**PPIF (Peptidyl-prolyl cis-trans isomerase), Chlorocebus sabaeus**

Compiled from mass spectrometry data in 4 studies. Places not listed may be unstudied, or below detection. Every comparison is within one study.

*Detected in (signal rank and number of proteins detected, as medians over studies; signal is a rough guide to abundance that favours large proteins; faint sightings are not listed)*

- COS-7 cells; no. 510 of 7900 (1 study)
- Vero E6 cells (Chlorocebus sabaeus with Severe acute respiratory syndrome coronavirus 2); no. 1400 of 4400 (3 studies, 970 to 1600)
- Vero E6 cells; no. 1900 of 6100 (1 study)